**Chlamydomonas reinhardtii Uncharacterized protein (CHLRE_07g349350v5)**

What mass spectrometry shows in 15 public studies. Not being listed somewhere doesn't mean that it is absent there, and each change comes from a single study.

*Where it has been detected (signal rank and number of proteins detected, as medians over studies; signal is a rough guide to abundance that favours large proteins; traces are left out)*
* cultured cells	no. 640 of 2700 (12 studies, middle half 470 to 810)

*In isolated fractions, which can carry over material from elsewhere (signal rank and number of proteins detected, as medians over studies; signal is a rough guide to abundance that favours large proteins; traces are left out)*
* cultured cells, thylakoid membranes	no. 250 of 1300 (1 study)
* cultured cells, mitochondria	no. 180 of 600 (1 study)
* cultured cells, thylakoids	no. 650 of 2200 (1 study)